Title: Schizosaccharomyces pombe SPAC5D6.04 (Uncharacterized transporter C5D6.04)

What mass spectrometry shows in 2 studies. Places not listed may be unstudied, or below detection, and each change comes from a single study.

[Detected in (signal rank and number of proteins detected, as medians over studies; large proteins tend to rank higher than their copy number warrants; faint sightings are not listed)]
* cultured cells: #1900 of 3600 (1 study)

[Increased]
* phosphate-free medium for 8 h vs before starvation [Schizosaccharomyces pombe whole-cell lysates]: 1.6x
* phosphate-free medium for 12 h vs before starvation [Schizosaccharomyces pombe whole-cell lysates]: 1.9x
* phosphate-free medium for 24 h vs before starvation [Schizosaccharomyces pombe whole-cell lysates]: 2.5x